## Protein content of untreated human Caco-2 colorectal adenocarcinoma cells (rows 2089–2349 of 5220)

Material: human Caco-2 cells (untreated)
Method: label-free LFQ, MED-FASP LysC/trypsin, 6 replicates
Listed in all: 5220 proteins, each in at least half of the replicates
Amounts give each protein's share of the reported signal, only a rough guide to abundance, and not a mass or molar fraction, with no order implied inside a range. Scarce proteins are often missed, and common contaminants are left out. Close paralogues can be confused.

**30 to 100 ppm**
{"symbol": "AAR2", "protein id": "Q9Y312", "description": "Protein AAR2 homolog"}
{"symbol": "ABCC3", "protein id": "O15438", "description": "ATP-binding cassette sub-family C member 3"}
{"symbol": "ADSL", "protein id": "P30566", "description": "Adenylosuccinate lyase"}
{"symbol": "AGPAT1", "protein id": "Q99943", "description": "1-acyl-sn-glycerol-3-phosphate acyltransferase alpha"}
{"symbol": "AIP", "protein id": "O00170", "description": "AH receptor-interacting protein"}
{"symbol": "AKAP7", "protein id": "O43687", "description": "A-kinase anchor protein 7 isoforms alpha and beta"}
{"symbol": "ALKBH5", "protein id": "Q6P6C2", "description": "RNA demethylase ALKBH5"}
{"symbol": "AMPD2", "protein id": "Q01433", "description": "AMP deaminase 2"}
{"symbol": "AP1S1", "protein id": "P61966", "description": "AP-1 complex subunit sigma-1A"}
{"symbol": "APP", "protein id": "P05067", "description": "Amyloid-beta precursor protein"}
{"symbol": "APPL1", "protein id": "Q9UKG1", "description": "DCC-interacting protein 13-alpha"}
{"symbol": "ARAF", "protein id": "P10398", "description": "Serine/threonine-protein kinase A-Raf"}
{"symbol": "ARF5", "protein id": "P84085", "description": "ADP-ribosylation factor 5"}
{"symbol": "ARFGAP1", "protein id": "Q8N6T3", "description": "ADP-ribosylation factor GTPase-activating protein 1"}
{"symbol": "ARID1A", "protein id": "O14497", "description": "AT-rich interactive domain-containing protein 1A"}
{"symbol": "ARL1", "protein id": "P40616", "description": "ADP-ribosylation factor-like protein 1"}
{"symbol": "ASCC3", "protein id": "Q8N3C0", "description": "Activating signal cointegrator 1 complex subunit 3"}
{"symbol": "ASPSCR1", "protein id": "Q9BZE9", "description": "Tether containing UBX domain for GLUT4"}
{"symbol": "ATG9A", "protein id": "Q7Z3C6", "description": "Autophagy-related protein 9A"}
{"symbol": "ATP6V0A1", "protein id": "Q93050", "description": "V-type proton ATPase 116 kDa subunit a 1"}
{"symbol": "ATP6V0D1", "protein id": "P61421", "description": "V-type proton ATPase subunit d 1"}
{"symbol": "ATP6V1F", "protein id": "Q16864", "description": "V-type proton ATPase subunit F"}
{"symbol": "BAIAP2", "protein id": "Q9UQB8", "description": "BAR/IMD domain-containing adapter protein 2"}
{"symbol": "BCS1L", "protein id": "Q9Y276", "description": "Mitochondrial chaperone BCS1"}
{"symbol": "BLOC1S3", "protein id": "Q6QNY0", "description": "Biogenesis of lysosome-related organelles complex 1 subunit 3"}
{"symbol": "BRCC3", "protein id": "P46736", "description": "Lys-63-specific deubiquitinase BRCC36"}
{"symbol": "BROX", "protein id": "Q5VW32", "description": "BRO1 domain-containing protein BROX"}
{"symbol": "CAMK2G", "protein id": "Q13555", "description": "Calcium/calmodulin-dependent protein kinase type II subunit gamma"}
{"symbol": "CARM1", "protein id": "Q86X55", "description": "Histone-arginine methyltransferase CARM1"}
{"symbol": "CARMIL1", "protein id": "Q5VZK9", "description": "F-actin-uncapping protein LRRC16A"}
{"symbol": "CBX3", "protein id": "Q13185", "description": "Chromobox protein homolog 3"}
{"symbol": "CCDC6", "protein id": "Q16204", "description": "Coiled-coil domain-containing protein 6"}
{"symbol": "CD46", "protein id": "P15529", "description": "Membrane cofactor protein"}
{"symbol": "CD99", "protein id": "P14209", "description": "CD99 antigen"}
{"symbol": "CDC73", "protein id": "Q6P1J9", "description": "Parafibromin"}
{"symbol": "CDKN2AIP", "protein id": "Q9NXV6", "description": "CDKN2A-interacting protein"}
{"symbol": "CEBPZ", "protein id": "Q03701", "description": "CCAAT/enhancer-binding protein zeta"}
{"symbol": "CHERP", "protein id": "Q8IWX8", "description": "Calcium homeostasis endoplasmic reticulum protein"}
{"symbol": "CHPT1", "protein id": "Q8WUD6", "description": "Cholinephosphotransferase 1"}
{"symbol": "CIRBP", "protein id": "Q14011", "description": "Cold-inducible RNA-binding protein"}
{"symbol": "CLASP1", "protein id": "Q7Z460", "description": "CLIP-associating protein 1"}
{"symbol": "CLPB", "protein id": "Q9H078", "description": "Mitochondrial disaggregase"}
{"symbol": "CMTM4", "protein id": "Q8IZR5", "description": "CKLF-like MARVEL transmembrane domain-containing protein 4"}
{"symbol": "CNN3", "protein id": "Q15417", "description": "Calponin-3"}
{"symbol": "COPS3", "protein id": "Q9UNS2", "description": "COP9 signalosome complex subunit 3"}
{"symbol": "COPS5", "protein id": "Q92905", "description": "COP9 signalosome complex subunit 5"}
{"symbol": "COPS6", "protein id": "Q7L5N1", "description": "COP9 signalosome complex subunit 6"}
{"symbol": "COQ9", "protein id": "O75208", "description": "Ubiquinone biosynthesis protein COQ9, mitochondrial"}
{"symbol": "CPT1A", "protein id": "P50416", "description": "Carnitine O-palmitoyltransferase 1, liver isoform"}
{"symbol": "CSK", "protein id": "P41240", "description": "Tyrosine-protein kinase CSK"}
{"symbol": "CSNK2A2", "protein id": "P19784", "description": "Casein kinase II subunit alpha'"}
{"symbol": "CTNNA2", "protein id": "P26232", "description": "Catenin alpha-2"}
{"symbol": "CTPS2", "protein id": "Q9NRF8", "description": "CTP synthase 2"}
{"symbol": "CTR9", "protein id": "Q6PD62", "description": "RNA polymerase-associated protein CTR9 homolog"}
{"symbol": "CTSH", "protein id": "P09668", "description": "Pro-cathepsin H"}
{"symbol": "CUL3", "protein id": "Q13618", "description": "Cullin-3"}
{"symbol": "D2HGDH", "protein id": "Q8N465", "description": "D-2-hydroxyglutarate dehydrogenase, mitochondrial"}
{"symbol": "DCTN3", "protein id": "O75935", "description": "Dynactin subunit 3"}
{"symbol": "DCUN1D1", "protein id": "Q96GG9", "description": "DCN1-like protein 1"}
{"symbol": "DDX54", "protein id": "Q8TDD1", "description": "ATP-dependent RNA helicase DDX54"}
{"symbol": "DENR", "protein id": "O43583", "description": "Density-regulated protein"}
{"symbol": "DHCR24", "protein id": "Q15392", "description": "Delta(24)-sterol reductase"}
{"symbol": "DHODH", "protein id": "Q02127", "description": "Dihydroorotate dehydrogenase (quinone), mitochondrial"}
{"symbol": "DHPS", "protein id": "P49366", "description": "Deoxyhypusine synthase"}
{"symbol": "DHRS4", "protein id": "Q9BTZ2", "description": "Dehydrogenase/reductase SDR family member 4"}
{"symbol": "DHX38", "protein id": "Q92620", "description": "Pre-mRNA-splicing factor ATP-dependent RNA helicase PRP16"}
{"symbol": "DIDO1", "protein id": "Q9BTC0", "description": "Death-inducer obliterator 1"}
{"symbol": "DNAJC3", "protein id": "Q13217", "description": "DnaJ homolog subfamily C member 3"}
{"symbol": "DOCK6", "protein id": "Q96HP0", "description": "Dedicator of cytokinesis protein 6"}
{"symbol": "DUSP3", "protein id": "P51452", "description": "Dual specificity protein phosphatase 3"}
{"symbol": "EFL1", "protein id": "Q7Z2Z2", "description": "Elongation factor-like GTPase 1"}
{"symbol": "EIF1", "protein id": "P41567", "description": "Eukaryotic translation initiation factor 1"}
{"symbol": "EIF2B5", "protein id": "Q13144", "description": "Translation initiation factor eIF2B subunit epsilon"}
{"symbol": "EIF3H", "protein id": "O15372", "description": "Eukaryotic translation initiation factor 3 subunit H"}
{"symbol": "EMD", "protein id": "P50402", "description": "Emerin"}
{"symbol": "ENAH", "protein id": "Q8N8S7", "description": "Protein enabled homolog"}
{"symbol": "ENOPH1", "protein id": "Q9UHY7", "description": "Enolase-phosphatase E1"}
{"symbol": "ERBB2", "protein id": "P04626", "description": "Receptor tyrosine-protein kinase erbB-2"}
{"symbol": "ERGIC2", "protein id": "Q96RQ1", "description": "Endoplasmic reticulum-Golgi intermediate compartment protein 2"}
{"symbol": "EXOSC4", "protein id": "Q9NPD3", "description": "Exosome complex component RRP41"}
{"symbol": "EXOSC6", "protein id": "Q5RKV6", "description": "Exosome complex component MTR3"}
{"symbol": "FAM3C", "protein id": "Q92520", "description": "Protein FAM3C"}
{"symbol": "FBXO22", "protein id": "Q8NEZ5", "description": "F-box only protein 22"}
{"symbol": "FCGRT", "protein id": "P55899", "description": "IgG receptor FcRn large subunit p51"}
{"symbol": "FECH", "protein id": "P22830", "description": "Ferrochelatase, mitochondrial"}
{"symbol": "FLOT2", "protein id": "Q14254", "description": "Flotillin-2"}
{"symbol": "FN3KRP", "protein id": "Q9HA64", "description": "Ketosamine-3-kinase"}
{"symbol": "FSCN1", "protein id": "Q16658", "description": "Fascin"}
{"symbol": "FTSJ3", "protein id": "Q8IY81", "description": "pre-rRNA 2'-O-ribose RNA methyltransferase FTSJ3"}
{"symbol": "GATAD2B", "protein id": "Q8WXI9", "description": "Transcriptional repressor p66-beta"}
{"symbol": "GHDC", "protein id": "Q8N2G8", "description": "GH3 domain-containing protein"}
{"symbol": "GNPNAT1", "protein id": "Q96EK6", "description": "Glucosamine 6-phosphate N-acetyltransferase"}
{"symbol": "GPAA1", "protein id": "O43292", "description": "GPI-anchor transamidase component GPAA1"}
{"symbol": "GSK3B", "protein id": "P49841", "description": "Glycogen synthase kinase-3 beta"}
{"symbol": "GTF3C2", "protein id": "Q8WUA4", "description": "General transcription factor 3C polypeptide 2"}
{"symbol": "H7C417", "protein id": "H7C417", "description": "CRAL-TRIO domain-containing protein"}
{"symbol": "HACD2", "protein id": "Q6Y1H2", "description": "Very-long-chain (3R)-3-hydroxyacyl-CoA dehydratase 2"}
{"symbol": "HIP1R", "protein id": "O75146", "description": "Huntingtin-interacting protein 1-related protein"}
{"symbol": "HMOX2", "protein id": "P30519", "description": "Heme oxygenase 2"}
{"symbol": "HPGD", "protein id": "P15428", "description": "15-hydroxyprostaglandin dehydrogenase [NAD(+)]"}
{"symbol": "HSPBP1", "protein id": "Q9NZL4", "description": "Hsp70-binding protein 1"}
{"symbol": "HTATSF1", "protein id": "O43719", "description": "17S U2 SnRNP complex component HTATSF1"}
{"symbol": "ICAM1", "protein id": "P05362", "description": "Intercellular adhesion molecule 1"}
{"symbol": "IFI35", "protein id": "P80217", "description": "Interferon-induced 35 kDa protein"}
{"symbol": "ILK", "protein id": "Q13418", "description": "Scaffold protein ILK"}
{"symbol": "INSR", "protein id": "P06213", "description": "Insulin receptor"}
{"symbol": "INTS1", "protein id": "Q8N201", "description": "Integrator complex subunit 1"}
{"symbol": "ITGA6", "protein id": "P23229", "description": "Integrin alpha-6"}
{"symbol": "ITPA", "protein id": "Q9BY32", "description": "Inosine triphosphate pyrophosphatase"}
{"symbol": "IWS1", "protein id": "Q96ST2", "description": "Protein IWS1 homolog"}
{"symbol": "KIAA1671", "protein id": "Q9BY89", "description": "Uncharacterized protein KIAA1671"}
{"symbol": "KIF2A", "protein id": "O00139", "description": "Kinesin-like protein KIF2A"}
{"symbol": "KIFBP", "protein id": "Q96EK5", "description": "KIF-binding protein"}
{"symbol": "KYAT3", "protein id": "Q6YP21", "description": "Kynurenine--oxoglutarate transaminase 3"}
{"symbol": "LAMB1", "protein id": "P07942", "description": "Laminin subunit beta-1"}
{"symbol": "LAMC2", "protein id": "Q13753", "description": "Laminin subunit gamma-2"}
{"symbol": "LARS2", "protein id": "Q15031", "description": "Leucine--tRNA ligase, mitochondrial"}
{"symbol": "LDAH", "protein id": "Q9H6V9", "description": "Lipid droplet-associated hydrolase"}
{"symbol": "LSM14B", "protein id": "Q9BX40", "description": "Protein LSM14 homolog B"}
{"symbol": "LSM7", "protein id": "Q9UK45", "description": "U6 snRNA-associated Sm-like protein LSm7"}
{"symbol": "LSM8", "protein id": "O95777", "description": "U6 snRNA-associated Sm-like protein LSm8"}
{"symbol": "LUC7L2", "protein id": "Q9Y383", "description": "Putative RNA-binding protein Luc7-like 2"}
{"symbol": "LZIC", "protein id": "Q8WZA0", "description": "Protein LZIC"}
{"symbol": "MARCHF5", "protein id": "Q9NX47", "description": "E3 ubiquitin-protein ligase MARCHF5"}
{"symbol": "MCM3AP", "protein id": "O60318", "description": "Germinal-center associated nuclear protein"}
{"symbol": "ME2", "protein id": "P23368", "description": "NAD-dependent malic enzyme, mitochondrial"}
{"symbol": "MFSD10", "protein id": "Q14728", "description": "Major facilitator superfamily domain-containing protein 10"}
{"symbol": "MIA2", "protein id": "Q96PC5", "description": "Melanoma inhibitory activity protein 2"}
{"symbol": "MIA3", "protein id": "Q5JRA6", "description": "Transport and Golgi organization protein 1 homolog"}
{"symbol": "MKI67", "protein id": "P46013", "description": "Proliferation marker protein Ki-67"}
{"symbol": "MLF2", "protein id": "Q15773", "description": "Myeloid leukemia factor 2"}
{"symbol": "MMAB", "protein id": "Q96EY8", "description": "Corrinoid adenosyltransferase MMAB"}
{"symbol": "MMUT", "protein id": "P22033", "description": "Methylmalonyl-CoA mutase, mitochondrial"}
{"symbol": "MOCS3", "protein id": "O95396", "description": "Adenylyltransferase and sulfurtransferase MOCS3"}
{"symbol": "MON2", "protein id": "Q7Z3U7", "description": "Protein MON2 homolog"}
{"symbol": "MRPS6", "protein id": "P82932", "description": "Small ribosomal subunit protein bS6m"}
{"symbol": "MTA2", "protein id": "O94776", "description": "Metastasis-associated protein MTA2"}
{"symbol": "MTCH1", "protein id": "Q9NZJ7", "description": "Mitochondrial carrier homolog 1"}
{"symbol": "NAPG", "protein id": "Q99747", "description": "Gamma-soluble NSF attachment protein"}
{"symbol": "NAXD", "protein id": "Q8IW45", "description": "ATP-dependent (S)-NAD(P)H-hydrate dehydratase"}
{"symbol": "NDRG3", "protein id": "Q9UGV2", "description": "Protein NDRG3"}
{"symbol": "NDUFAF2", "protein id": "Q8N183", "description": "NADH dehydrogenase [ubiquinone] 1 alpha subcomplex assembly factor 2"}
{"symbol": "NDUFB3", "protein id": "O43676", "description": "NADH dehydrogenase [ubiquinone] 1 beta subcomplex subunit 3"}
{"symbol": "NDUFV2", "protein id": "P19404", "description": "NADH dehydrogenase [ubiquinone] flavoprotein 2, mitochondrial"}
{"symbol": "NELFA", "protein id": "Q9H3P2", "description": "Negative elongation factor A"}
{"symbol": "NELFCD", "protein id": "Q8IXH7", "description": "Negative elongation factor C/D"}
{"symbol": "NFKB2", "protein id": "Q00653", "description": "Nuclear factor NF-kappa-B p100 subunit"}
{"symbol": "NHEJ1", "protein id": "Q9H9Q4", "description": "Non-homologous end-joining factor 1"}
{"symbol": "NHLRC2", "protein id": "Q8NBF2", "description": "NHL repeat-containing protein 2"}
{"symbol": "NIF3L1", "protein id": "Q9GZT8", "description": "NIF3-like protein 1"}
{"symbol": "NTPCR", "protein id": "Q9BSD7", "description": "Cancer-related nucleoside-triphosphatase"}
{"symbol": "NUBP1", "protein id": "P53384", "description": "Cytosolic Fe-S cluster assembly factor NUBP1"}
{"symbol": "NUBP2", "protein id": "Q9Y5Y2", "description": "Cytosolic Fe-S cluster assembly factor NUBP2"}
{"symbol": "NUDCD2", "protein id": "Q8WVJ2", "description": "NudC domain-containing protein 2"}
{"symbol": "NUDT19", "protein id": "A8MXV4", "description": "Acyl-coenzyme A diphosphatase NUDT19"}
{"symbol": "NUDT4", "protein id": "Q9NZJ9", "description": "Diphosphoinositol polyphosphate phosphohydrolase 2"}
{"symbol": "NUP107", "protein id": "P57740", "description": "Nuclear pore complex protein Nup107"}
{"symbol": "NUP62", "protein id": "P37198", "description": "Nuclear pore glycoprotein p62"}
{"symbol": "ORC4", "protein id": "O43929", "description": "Origin recognition complex subunit 4"}
{"symbol": "ORMDL3", "protein id": "Q8N138", "description": "ORM1-like protein 3"}
{"symbol": "PALS1", "protein id": "Q8N3R9", "description": "Protein PALS1"}
{"symbol": "PANK4", "protein id": "Q9NVE7", "description": "4'-phosphopantetheine phosphatase"}
{"symbol": "PARD6B", "protein id": "Q9BYG5", "description": "Partitioning defective 6 homolog beta"}
{"symbol": "PEX11B", "protein id": "O96011", "description": "Peroxisomal membrane protein 11B"}
{"symbol": "PFKFB2", "protein id": "O60825", "description": "6-phosphofructo-2-kinase/fructose-2,6-bisphosphatase 2"}
{"symbol": "PFKFB4", "protein id": "Q16877", "description": "6-phosphofructo-2-kinase/fructose-2,6-bisphosphatase 4"}
{"symbol": "PHIP", "protein id": "Q8WWQ0", "description": "PH-interacting protein"}
{"symbol": "PI4KA", "protein id": "P42356", "description": "Phosphatidylinositol 4-kinase alpha"}
{"symbol": "PIGU", "protein id": "Q9H490", "description": "GPI-anchor transamidase component PIGU"}
{"symbol": "PITPNM1", "protein id": "O00562", "description": "Membrane-associated phosphatidylinositol transfer protein 1"}
{"symbol": "PKN2", "protein id": "Q16513", "description": "Serine/threonine-protein kinase N2"}
{"symbol": "PLD3", "protein id": "Q8IV08", "description": "5'-3' exonuclease PLD3"}
{"symbol": "PLEKHA5", "protein id": "Q9HAU0", "description": "Pleckstrin homology domain-containing family A member 5"}
{"symbol": "PLLP", "protein id": "Q9Y342", "description": "Plasmolipin"}
{"symbol": "PLRG1", "protein id": "O43660", "description": "Pleiotropic regulator 1"}
{"symbol": "PM20D2", "protein id": "Q8IYS1", "description": "Xaa-Arg dipeptidase"}
{"symbol": "POLR2A", "protein id": "P24928", "description": "DNA-directed RNA polymerase II subunit RPB1"}
{"symbol": "PPAT", "protein id": "Q06203", "description": "Amidophosphoribosyltransferase"}
{"symbol": "PPIL1", "protein id": "Q9Y3C6", "description": "Peptidyl-prolyl cis-trans isomerase-like 1"}
{"symbol": "PPIP5K2", "protein id": "O43314", "description": "Inositol hexakisphosphate and diphosphoinositol-pentakisphosphate kinase 2"}
{"symbol": "PPP1R3G", "protein id": "B7ZBB8", "description": "Protein phosphatase 1 regulatory subunit 3G"}
{"symbol": "PPP6R2", "protein id": "O75170", "description": "Serine/threonine-protein phosphatase 6 regulatory subunit 2"}
{"symbol": "PREB", "protein id": "Q9HCU5", "description": "Guanine nucleotide-exchange factor SEC12"}
{"symbol": "PRKACA/PRKACB", "protein id": "P17612", "description": "cAMP-dependent protein kinase catalytic subunit alpha"}
{"symbol": "PRKCD", "protein id": "Q05655", "description": "Protein kinase C delta type"}
{"symbol": "PRPF3", "protein id": "O43395", "description": "U4/U6 small nuclear ribonucleoprotein Prp3"}
{"symbol": "PRPF4", "protein id": "O43172", "description": "U4/U6 small nuclear ribonucleoprotein Prp4"}
{"symbol": "PRUNE1", "protein id": "Q86TP1", "description": "Exopolyphosphatase PRUNE1"}
{"symbol": "PSMB8", "protein id": "P28062", "description": "Proteasome subunit beta type-8"}
{"symbol": "PTBP3", "protein id": "O95758", "description": "Polypyrimidine tract-binding protein 3"}
{"symbol": "PTDSS1", "protein id": "P48651", "description": "Phosphatidylserine synthase 1"}
{"symbol": "PTGES2", "protein id": "Q9H7Z7", "description": "Prostaglandin E synthase 2"}
{"symbol": "PTPMT1", "protein id": "Q8WUK0", "description": "Phosphatidylglycerophosphatase and protein-tyrosine phosphatase 1"}
{"symbol": "PURB", "protein id": "Q96QR8", "description": "Transcriptional regulator protein Pur-beta"}
{"symbol": "PXMP2", "protein id": "Q9NR77", "description": "Peroxisomal membrane protein 2"}
{"symbol": "PXMP4", "protein id": "Q9Y6I8", "description": "Peroxisomal membrane protein 4"}
{"symbol": "RAB11FIP1", "protein id": "Q6WKZ4", "description": "Rab11 family-interacting protein 1"}
{"symbol": "RAB22A", "protein id": "Q9UL26", "description": "Ras-related protein Rab-22A"}
{"symbol": "RAB29", "protein id": "O14966", "description": "Ras-related protein Rab-7L1"}
{"symbol": "RAB2B", "protein id": "Q8WUD1", "description": "Ras-related protein Rab-2B"}
{"symbol": "RAB5A", "protein id": "P20339", "description": "Ras-related protein Rab-5A"}
{"symbol": "RBM25", "protein id": "P49756", "description": "RNA-binding protein 25"}
{"symbol": "RCC1", "protein id": "P18754", "description": "Regulator of chromosome condensation"}
{"symbol": "RDH14", "protein id": "Q9HBH5", "description": "Retinol dehydrogenase 14"}
{"symbol": "RHOC", "protein id": "P08134", "description": "Rho-related GTP-binding protein RhoC"}
{"symbol": "RPAP1", "protein id": "Q9BWH6", "description": "RNA polymerase II-associated protein 1"}
{"symbol": "RPL38", "protein id": "P63173", "description": "Large ribosomal subunit protein eL38"}
{"symbol": "SAR1B", "protein id": "Q9Y6B6", "description": "Small COPII coat GTPase SAR1B"}
{"symbol": "SART1", "protein id": "O43290", "description": "U4/U6.U5 tri-snRNP-associated protein 1"}
{"symbol": "SCAF4", "protein id": "O95104", "description": "SR-related and CTD-associated factor 4"}
{"symbol": "SCO1", "protein id": "O75880", "description": "Protein SCO1 homolog, mitochondrial"}
{"symbol": "SEC11A", "protein id": "P67812", "description": "Signal peptidase complex catalytic subunit SEC11A"}
{"symbol": "SEC24D", "protein id": "O94855", "description": "Protein transport protein Sec24D"}
{"symbol": "SEL1L", "protein id": "Q9UBV2", "description": "Protein sel-1 homolog 1"}
{"symbol": "SEPHS1", "protein id": "P49903", "description": "Selenide, water dikinase 1"}
{"symbol": "SGSH", "protein id": "P51688", "description": "N-sulphoglucosamine sulphohydrolase"}
{"symbol": "SIRT5", "protein id": "Q9NXA8", "description": "NAD-dependent protein deacylase sirtuin-5, mitochondrial"}
{"symbol": "SLC12A4", "protein id": "Q9UP95", "description": "Solute carrier family 12 member 4"}
{"symbol": "SLC25A15", "protein id": "Q9Y619", "description": "Mitochondrial ornithine transporter 1"}
{"symbol": "SLC35B2", "protein id": "Q8TB61", "description": "Adenosine 3'-phospho 5'-phosphosulfate transporter 1"}
{"symbol": "SLC35E1", "protein id": "Q96K37", "description": "Solute carrier family 35 member E1"}
{"symbol": "SLC39A14", "protein id": "Q15043", "description": "Metal cation symporter ZIP14"}
{"symbol": "SLC44A1", "protein id": "Q8WWI5", "description": "Choline transporter-like protein 1"}
{"symbol": "SMYD5", "protein id": "Q6GMV2", "description": "Protein-lysine N-trimethyltransferase SMYD5"}
{"symbol": "SNTB1", "protein id": "Q13884", "description": "Beta-1-syntrophin"}
{"symbol": "SQOR", "protein id": "Q9Y6N5", "description": "Sulfide:quinone oxidoreductase, mitochondrial"}
{"symbol": "STK4", "protein id": "Q13043", "description": "Serine/threonine-protein kinase 4"}
{"symbol": "STRN3", "protein id": "Q13033", "description": "Striatin-3"}
{"symbol": "STX12", "protein id": "Q86Y82", "description": "Syntaxin-12"}
{"symbol": "SUPT4H1", "protein id": "P63272", "description": "Transcription elongation factor SPT4"}
{"symbol": "SWAP70", "protein id": "Q9UH65", "description": "Switch-associated protein 70"}
{"symbol": "THUMPD1", "protein id": "Q9NXG2", "description": "THUMP domain-containing protein 1"}
{"symbol": "TIMM8B", "protein id": "Q9Y5J9", "description": "Mitochondrial import inner membrane translocase subunit Tim8 B"}
{"symbol": "TM7SF2", "protein id": "O76062", "description": "Delta(14)-sterol reductase TM7SF2"}
{"symbol": "TMED5", "protein id": "Q9Y3A6", "description": "Transmembrane emp24 domain-containing protein 5"}
{"symbol": "TMEM106B", "protein id": "Q9NUM4", "description": "Transmembrane protein 106B"}
{"symbol": "TMEM245", "protein id": "Q9H330", "description": "Transmembrane protein 245"}
{"symbol": "TNPO3", "protein id": "Q9Y5L0", "description": "Transportin-3"}
{"symbol": "TOR1AIP2", "protein id": "Q8NFQ8", "description": "Torsin-1A-interacting protein 2"}
{"symbol": "TRMT112", "protein id": "Q9UI30", "description": "Multifunctional methyltransferase subunit TRM112-like protein"}
{"symbol": "TRMT1L", "protein id": "Q7Z2T5", "description": "tRNA (guanine(27)-N(2))-dimethyltransferase"}
{"symbol": "TRMT6", "protein id": "Q9UJA5", "description": "tRNA (adenine(58)-N(1))-methyltransferase non-catalytic subunit TRM6"}
{"symbol": "TTC1", "protein id": "Q99614", "description": "Tetratricopeptide repeat protein 1"}
{"symbol": "UBAC2", "protein id": "Q8NBM4", "description": "Ubiquitin-associated domain-containing protein 2"}
{"symbol": "UBE2C", "protein id": "O00762", "description": "Ubiquitin-conjugating enzyme E2 C"}
{"symbol": "UBE2K", "protein id": "P61086", "description": "Ubiquitin-conjugating enzyme E2 K"}
{"symbol": "UBFD1", "protein id": "O14562", "description": "Ubiquitin domain-containing protein UBFD1"}
{"symbol": "UBXN1", "protein id": "Q04323", "description": "UBX domain-containing protein 1"}
{"symbol": "UROD", "protein id": "P06132", "description": "Uroporphyrinogen decarboxylase"}
{"symbol": "VPS26B", "protein id": "Q4G0F5", "description": "Vacuolar protein sorting-associated protein 26B"}
{"symbol": "VPS33A", "protein id": "Q96AX1", "description": "Vacuolar protein sorting-associated protein 33A"}
{"symbol": "VPS4B", "protein id": "O75351", "description": "Vacuolar protein sorting-associated protein 4B"}
{"symbol": "VPS52", "protein id": "Q8N1B4", "description": "Vacuolar protein sorting-associated protein 52 homolog"}
{"symbol": "WARS1", "protein id": "P23381", "description": "Tryptophan--tRNA ligase, cytoplasmic"}
{"symbol": "WASHC2A", "protein id": "Q641Q2", "description": "WASH complex subunit 2A"}
{"symbol": "WIPF2", "protein id": "Q8TF74", "description": "WAS/WASL-interacting protein family member 2"}
{"symbol": "XRN2", "protein id": "Q9H0D6", "description": "5'-3' exoribonuclease 2"}
{"symbol": "YARS2", "protein id": "Q9Y2Z4", "description": "Tyrosine--tRNA ligase, mitochondrial"}
{"symbol": "ZFPL1", "protein id": "O95159", "description": "Zinc finger protein-like 1"}
{"symbol": "ZMPSTE24", "protein id": "O75844", "description": "CAAX prenyl protease 1 homolog"}
{"symbol": "ZPR1", "protein id": "O75312", "description": "Zinc finger protein ZPR1"}